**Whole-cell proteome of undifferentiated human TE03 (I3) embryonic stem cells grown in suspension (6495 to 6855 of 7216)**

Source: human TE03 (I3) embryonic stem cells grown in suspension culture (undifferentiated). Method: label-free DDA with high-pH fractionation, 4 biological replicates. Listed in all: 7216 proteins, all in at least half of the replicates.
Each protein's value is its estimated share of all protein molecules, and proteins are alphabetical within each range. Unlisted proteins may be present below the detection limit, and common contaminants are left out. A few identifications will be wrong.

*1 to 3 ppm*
Gene	Protein
AASDH	Beta-alanine-activating enzyme
ABL2	Tyrosine-protein kinase ABL2
ALG13	UDP-N-acetylglucosamine transferase subunit ALG13
APPL2	DCC-interacting protein 13-beta
ART5	Ecto-ADP-ribosyltransferase 5
ASAP1	Arf-GAP with SH3 domain, ANK repeat and PH domain-containing protein 1
ATG2B	Autophagy-related protein 2 homolog B
BAP1	Ubiquitin carboxyl-terminal hydrolase BAP1
BRPF1	Peregrin
CAMK1	Calcium/calmodulin-dependent protein kinase type 1
CASP9	Caspase-9
CCDC22	Coiled-coil domain-containing protein 22
CCDC91	Coiled-coil domain-containing protein 91
CENATAC	Centrosomal AT-AC splicing factor
CHDH	Choline dehydrogenase, mitochondrial
CIC	Protein capicua homolog
CLSTN3	Calsyntenin-3
CSNK1E	Casein kinase I isoform epsilon
CTDSP1	Carboxy-terminal domain RNA polymerase II polypeptide A small phosphatase 1
DAAM1	Disheveled-associated activator of morphogenesis 1
DAB2	Disabled homolog 2
DCAF10	DDB1- and CUL4-associated factor 10
DENND6A	Protein DENND6A
DHX32	Putative pre-mRNA-splicing factor ATP-dependent RNA helicase DHX32
DMD	Dystrophin
DNAJC14	DnaJ homolog subfamily C member 14
DROSHA	Ribonuclease 3
DST	Dystonin
DXO	Decapping and exoribonuclease protein
DYNC2H1	Cytoplasmic dynein 2 heavy chain 1
EPS8L1	Epidermal growth factor receptor kinase substrate 8-like protein 1
ERCC5	DNA excision repair protein ERCC-5
FAAH	Fatty-acid amide hydrolase 1
FBXW11/BTRC	F-box/WD repeat-containing protein 11
FGD1	FYVE, RhoGEF and PH domain-containing protein 1
FIG4	Polyphosphoinositide phosphatase
FIGNL2	Fidgetin-like protein 2
FYCO1	FYVE and coiled-coil domain-containing protein 1
GPC2	Glypican-2
GRIP1	Glutamate receptor-interacting protein 1
HEATR5B	HEAT repeat-containing protein 5B
HELZ2	3'-5' exoribonuclease HELZ2
IL18	Interleukin-18
JRK	Jerky protein homolog
KCND2/KCND1/KCND3	A-type voltage-gated potassium channel KCND2
KDM5B	Lysine-specific demethylase 5B
KDR	Vascular endothelial growth factor receptor 2
KIAA1671	Uncharacterized protein KIAA1671
LAMA2	Laminin subunit alpha-2
LPIN2	Phosphatidate phosphatase LPIN2
MAPT	Microtubule-associated protein tau
MED26	Mediator of RNA polymerase II transcription subunit 26
MIDEAS	Mitotic deacetylase-associated SANT domain protein
MIIP	Migration and invasion-inhibitory protein
MINDY3	Ubiquitin carboxyl-terminal hydrolase MINDY-3
MLXIP	MLX-interacting protein
MTMR3	Phosphatidylinositol-3,5-bisphosphate 3-phosphatase MTMR3
MYCBP2	E3 ubiquitin-protein ligase MYCBP2
NCOA6	Nuclear receptor coactivator 6
NET1	Neuroepithelial cell-transforming gene 1 protein
NRK	Nik-related protein kinase
OAS3	2'-5'-oligoadenylate synthase 3
PDZRN3	E3 ubiquitin-protein ligase PDZRN3
PHF20L1	PHD finger protein 20-like protein 1
PLEKHA7	Pleckstrin homology domain-containing family A member 7
PRDM2	PR domain zinc finger protein 2
PTGR3	Prostaglandin reductase 3
PXYLP1	2-phosphoxylose phosphatase 1
RAB30	Ras-related protein Rab-30
RAB40C	Ras-related protein Rab-40C
RESF1	Retroelement silencing factor 1
RPS6KA4	Ribosomal protein S6 kinase alpha-4
RPS6KC1	Ribosomal protein S6 kinase delta-1
RRN3	RNA polymerase I-specific transcription initiation factor RRN3
RTEL1	Regulator of telomere elongation helicase 1
SCG3	Secretogranin-3
SHCBP1	SHC SH2 domain-binding protein 1
SMAD5	Mothers against decapentaplegic homolog 5
SMCR8	Guanine nucleotide exchange protein SMCR8
SMTN	Smoothelin
SMYD4	Protein-lysine N-methyltransferase SMYD4
SNTB2	Beta-2-syntrophin
SPIN4	Spindlin-4
SSH1	Protein phosphatase Slingshot homolog 1
STK11IP	Serine/threonine-protein kinase 11-interacting protein
SYNJ2	Synaptojanin-2
TANK	TRAF family member-associated NF-kappa-B activator
TAP1	Antigen peptide transporter 1
TECPR2	Tectonin beta-propeller repeat-containing protein 2
TOR2A	Torsin-2A
TRAF3IP2	E3 ubiquitin ligase TRAF3IP2
TRERF1	Transcriptional-regulating factor 1
TRIO	Triple functional domain protein
TRMT11	tRNA (guanine(10)-N(2))-methyltransferase TRMT11
TSPYL1	Testis-specific Y-encoded-like protein 1
TUBGCP5	Gamma-tubulin complex component 5
UBAP1	Ubiquitin-associated protein 1
URGCP	Up-regulator of cell proliferation
USP37	Ubiquitin carboxyl-terminal hydrolase 37
VWDE	von Willebrand factor D and EGF domain-containing protein
WDR59	GATOR2 complex protein WDR59
WIPF1	WAS/WASL-interacting protein family member 1
ZMYND11	Zinc finger MYND domain-containing protein 11
ZNF114	Zinc finger protein 114
ZNF649	Zinc finger protein 649

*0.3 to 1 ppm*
Symbol	Name
ABAT	4-aminobutyrate aminotransferase, mitochondrial
ABCC4	ATP-binding cassette sub-family C member 4
ABCG2	Broad substrate specificity ATP-binding cassette transporter ABCG2
ACOT4	Peroxisomal succinyl-coenzyme A thioesterase
ADAMTS16	A disintegrin and metalloproteinase with thrombospondin motifs 16
ADARB1	Double-stranded RNA-specific editase 1
AFF1	AF4/FMR2 family member 1
AFG1L	AFG1-like ATPase
AGO3	Protein argonaute-3
AKIRIN2	Akirin-2
ALAS1	5-aminolevulinate synthase, non-specific, mitochondrial
ALKBH8	tRNA (carboxymethyluridine(34)-5-O)-methyltransferase ALKBH8
ALMS1	Centrosome-associated protein ALMS1
ANK2	Ankyrin-2
ANKIB1	Ankyrin repeat and IBR domain-containing protein 1
ANKRD27	Ankyrin repeat domain-containing protein 27
ANKRD35	Ankyrin repeat domain-containing protein 35
ANKRD50	Ankyrin repeat domain-containing protein 50
APBA2/APBA1	Amyloid-beta A4 precursor protein-binding family A member 2
ARFGEF3	Brefeldin A-inhibited guanine nucleotide-exchange protein 3
ARHGAP27	Rho GTPase-activating protein 27
ARHGEF26	Rho guanine nucleotide exchange factor 26
ARHGEF6	Rho guanine nucleotide exchange factor 6
ARID4A	AT-rich interactive domain-containing protein 4A
ARSD	Arylsulfatase D
ASAP3	Arf-GAP with SH3 domain, ANK repeat and PH domain-containing protein 3
ASPM	Abnormal spindle-like microcephaly-associated protein
ASXL2	Putative Polycomb group protein ASXL2
ATAT1	Alpha-tubulin N-acetyltransferase 1
ATG14	Beclin 1-associated autophagy-related key regulator
ATP13A2	Polyamine-transporting ATPase 13A2
ATP6V0A4	V-type proton ATPase 116 kDa subunit a 4
ATXN1L	Ataxin-1-like
B3GALT6	Beta-1,3-galactosyltransferase 6
B4GAT1	Beta-1,4-glucuronyltransferase 1
BRCA1	Breast cancer type 1 susceptibility protein
BTBD1	BTB/POZ domain-containing protein 1
BTN2A1/BTN2A2	Butyrophilin subfamily 2 member A1
CBFA2T2	Protein CBFA2T2
CCNT2	Cyclin-T2
CCP110	Centriolar coiled-coil protein of 110 kDa
CD109	CD109 antigen
CDC45	Cell division control protein 45 homolog
CDK14	Cyclin-dependent kinase 14
CDR2L	Cerebellar degeneration-related protein 2-like
CENPB	Major centromere autoantigen B
CEP55	Centrosomal protein of 55 kDa
CEP72	Centrosomal protein of 72 kDa
CFAP97	Cilia- and flagella-associated protein 97
CFLAR	CASP8 and FADD-like apoptosis regulator
CGAS	Cyclic GMP-AMP synthase
CHAC2	Glutathione-specific gamma-glutamylcyclotransferase 2
CHD3	Chromodomain-helicase-DNA-binding protein 3
CHD6	Chromodomain-helicase-DNA-binding protein 6
CHPF2	Chondroitin sulfate glucuronyltransferase
CHSY1	Chondroitin sulfate synthase 1
CLEC3B	Tetranectin
CLHC1	Clathrin heavy chain linker domain-containing protein 1
CLN5	Bis(monoacylglycero)phosphate synthase CLN5
CNTLN	Centlein
CPT1C	Palmitoyl thioesterase CPT1C
CPXM1	Probable carboxypeptidase X1
CRTC3	CREB-regulated transcription coactivator 3
CUL9	Cullin-9
CYRIA	CYFIP-related Rac1 interactor A
DCAF15	DDB1- and CUL4-associated factor 15
DCAF17	DDB1- and CUL4-associated factor 17
DCBLD2	Discoidin, CUB and LCCL domain-containing protein 2
DDHD1	Phospholipase DDHD1
DDHD2	Triacylglycerol hydrolase DDHD2
DEPDC5	GATOR1 complex protein DEPDC5
DGKA	Diacylglycerol kinase alpha
DNAH11	Dynein axonemal heavy chain 11
DOCK2	Dedicator of cytokinesis protein 2
DOT1L	Histone-lysine N-methyltransferase, H3 lysine-79 specific
DPF1	Zinc finger protein neuro-d4
DPP7	Dipeptidyl peptidase 2
DPY19L3	Protein C-mannosyl-transferase DPY19L3
DZIP3	E3 ubiquitin-protein ligase DZIP3
EGFR	Epidermal growth factor receptor
ELFN1	Protein ELFN1
EPC2	Enhancer of polycomb homolog 2
EPHB2	Ephrin type-B receptor 2
ERCC4	DNA repair endonuclease XPF
ESRRA	Steroid hormone receptor ERR1
ETS1	Protein C-ets-1
FADS3	Fatty acid desaturase 3
FAM184A	Protein FAM184A
FAM83F	Protein FAM83F
FAM98C	Protein FAM98C
FANCA	Fanconi anemia group A protein
FARP1	FERM, ARHGEF and pleckstrin domain-containing protein 1
FASTKD3	FAST kinase domain-containing protein 3, mitochondrial
FBN3	Fibrillin-3
FBXO46	F-box only protein 46
FEM1A	Protein fem-1 homolog A
FGFR3	Fibroblast growth factor receptor 3
FIGN	Fidgetin
FKBP14	Peptidyl-prolyl cis-trans isomerase FKBP14
FOXM1	Forkhead box protein M1
FOXP4	Forkhead box protein P4
GALNT12	Polypeptide N-acetylgalactosaminyltransferase 12
GALNT6	Polypeptide N-acetylgalactosaminyltransferase 6
GARRE1	Granule associated Rac and RHOG effector protein 1
GEN1	Flap endonuclease GEN homolog 1
GGNBP2	Gametogenetin-binding protein 2
GK5	Glycerol kinase 5
GPC6	Glypican-6
GRB14	Growth factor receptor-bound protein 14
HABP4	Intracellular hyaluronan-binding protein 4
HACE1	E3 ubiquitin-protein ligase HACE1
HERC1	Probable E3 ubiquitin-protein ligase HERC1
HIRA	Protein HIRA
IFT122	Intraflagellar transport protein 122 homolog
IGSF3	Immunoglobulin superfamily member 3
INPP5A	Inositol polyphosphate-5-phosphatase A
INPP5D	Phosphatidylinositol 3,4,5-trisphosphate 5-phosphatase 1
IQSEC1	IQ motif and SEC7 domain-containing protein 1
JAK1	Tyrosine-protein kinase JAK1
KANK2	KN motif and ankyrin repeat domain-containing protein 2
KANSL1	KAT8 regulatory NSL complex subunit 1
KAT6B	Histone acetyltransferase KAT6B
KDM5A	Lysine-specific demethylase 5A
KDM8	Bifunctional peptidase and arginyl-hydroxylase JMJD5
KIF13A	Kinesin-like protein KIF13A
KIF18A	Kinesin-like protein KIF18A
KIF7	Kinesin-like protein KIF7
KIFAP3	Kinesin-associated protein 3
KIZ	Centrosomal protein kizuna
KLHL25	Kelch-like protein 25
KLHL5	Kelch-like protein 5
KLHL9/KLHL13	Kelch-like protein 9
KSR1	Kinase suppressor of Ras 1
LAMA1	Laminin subunit alpha-1
LDB1	LIM domain-binding protein 1
LDLR	Low-density lipoprotein receptor
LIAS	Lipoyl synthase, mitochondrial
LPIN1	Phosphatidate phosphatase LPIN1
MAD2L1BP	MAD2L1-binding protein
MADD	MAP kinase-activating death domain protein
MAP3K21	Mitogen-activated protein kinase kinase kinase 21
MAP9	Microtubule-associated protein 9
MARCHF6	E3 ubiquitin-protein ligase MARCHF6
MAST2	Microtubule-associated serine/threonine-protein kinase 2
MCF2L	Guanine nucleotide exchange factor DBS
MCM8	DNA helicase MCM8
MIB1	E3 ubiquitin-protein ligase MIB1
MLKL	Mixed lineage kinase domain-like protein
MMS22L	Protein MMS22-like
MROH1	Maestro heat-like repeat-containing protein family member 1
MTG2	Mitochondrial ribosome-associated GTPase 2
MUS81	Structure-specific endonuclease subunit MUS81
NBEA	Neurobeachin
NCOA3	Nuclear receptor coactivator 3
NEK6	Serine/threonine-protein kinase Nek6
NFE2L3	Nuclear factor erythroid 2-related factor 3
NFKBIE/LRIG3	NF-kappa-B inhibitor epsilon
NHSL3	NHS-like protein 3
NMRK2	Nicotinamide riboside kinase 2
NOL4L	Nucleolar protein 4-like
NOTCH2	Neurogenic locus notch homolog protein 2
NOTCH3	Neurogenic locus notch homolog protein 3
NPAT	Protein NPAT
NR3C1	Glucocorticoid receptor
OSBPL6	Oxysterol-binding protein-related protein 6
OTULINL	Inactive ubiquitin thioesterase OTULINL
PAAT	ATPase PAAT
PARP12	Protein mono-ADP-ribosyltransferase PARP12
PARP4	Protein mono-ADP-ribosyltransferase PARP4
PCDH18	Protocadherin-18
PCNT	Pericentrin
PEG10	Retrotransposon-derived protein PEG10
PGAP1	GPI inositol-deacylase
PHF1	PHD finger protein 1
PHF20	PHD finger protein 20
PHLDA2	Pleckstrin homology-like domain family A member 2
PIEZO1	Piezo-type mechanosensitive ion channel component 1
PIP5K1C	Phosphatidylinositol 4-phosphate 5-kinase type-1 gamma
PLCD1	1-phosphatidylinositol 4,5-bisphosphate phosphodiesterase delta-1
PLD2	Phospholipase D2
PLEKHG2	Pleckstrin homology domain-containing family G member 2
PNMA1	Paraneoplastic antigen Ma1
PNMA8B	Paraneoplastic antigen-like protein 8B
POT1	Protection of telomeres protein 1
PPIP5K1	Inositol hexakisphosphate and diphosphoinositol-pentakisphosphate kinase 1
PPP1R13B	Apoptosis-stimulating of p53 protein 1
PPP1R15B	Protein phosphatase 1 regulatory subunit 15B
PPP1R9B	Neurabin-2
PPTC7	Protein phosphatase PTC7 homolog
PRDM15	PR domain zinc finger protein 15
PRKAR1B	cAMP-dependent protein kinase type I-beta regulatory subunit
PROSER2	Proline and serine-rich protein 2
PRR11	Proline-rich protein 11
PRR36	Proline-rich protein 36
PTCH1	Protein patched homolog 1
R3HCC1	R3H and coiled-coil domain-containing protein 1
R3HCC1L	Coiled-coil domain-containing protein R3HCC1L
RAB11FIP5	Rab11 family-interacting protein 5
RAD54B	DNA repair and recombination protein RAD54B
RAP1GAP	Rap1 GTPase-activating protein 1
RBL1	Retinoblastoma-like protein 1
RGL3	Ral guanine nucleotide dissociation stimulator-like 3
RIOK3	Serine/threonine-protein kinase RIO3
RIPOR1	Rho family-interacting cell polarization regulator 1
RNF123	E3 ubiquitin-protein ligase RNF123
RNF17	RING finger protein 17
SBF2	Myotubularin-related protein 13
SCAI	Protein SCAI
SEC61A2	Protein transport protein Sec61 subunit alpha isoform 2
SENP7	Sentrin-specific protease 7
SETMAR	Histone-lysine N-methyltransferase SETMAR
SHROOM3	Protein Shroom3
SLC27A2	Long-chain fatty acid transport protein 2
SLC5A3	Sodium/myo-inositol cotransporter
SMYD2	N-lysine methyltransferase SMYD2
SPG11	Spatacsin
SPRING1	SREBP regulating gene protein
STARD9	StAR-related lipid transfer protein 9
STEAP2	Metalloreductase STEAP2
STIL	SCL-interrupting locus protein
STIM2	Stromal interaction molecule 2
STRADA	STE20-related kinase adapter protein alpha
SYN2	Synapsin-2
SYN3	Synapsin-3
TAOK3	Serine/threonine-protein kinase TAO3
TARBP1	tRNA (guanosine(18)-2'-O)-methyltransferase TARBP1
TCEAL3/TCEAL6/TCEAL5	Transcription elongation factor A protein-like 3
TET1	Methylcytosine dioxygenase TET1
TMEM39B	Transmembrane protein 39B
TNKS	Poly [ADP-ribose] polymerase tankyrase-1
TNRC6C	Trinucleotide repeat-containing gene 6C protein
TPCN1	Two pore channel protein 1
TRAPPC10	Trafficking protein particle complex subunit 10
TRIM14	Tripartite motif-containing protein 14
TRPM4	Transient receptor potential cation channel subfamily M member 4
TTC21B	Tetratricopeptide repeat protein 21B
TTC7A	Tetratricopeptide repeat protein 7A
TXNRD3	Thioredoxin reductase 3
WDFY2	WD repeat and FYVE domain-containing protein 2
WDR25	WD repeat-containing protein 25
WDR47	WD repeat-containing protein 47
XPR1	Solute carrier family 53 member 1
ZBTB24	Zinc finger and BTB domain-containing protein 24
ZBTB33	Transcriptional regulator Kaiso
ZFYVE26	Zinc finger FYVE domain-containing protein 26
ZGRF1	5'-3' DNA helicase ZGRF1
ZNF101	Zinc finger protein 101
ZNF131	Zinc finger protein 131
ZNF526	Zinc finger protein 526
ZNF639	Zinc finger protein 639
ZNF675	Zinc finger protein 675
ZNF718	Zinc finger protein 718
ZNF732/ZNF679/ZNF519	Zinc finger protein 732
ZNF808	Zinc finger protein 808
ZNF865	Zinc finger protein 865
ZSWIM9	Uncharacterized protein ZSWIM9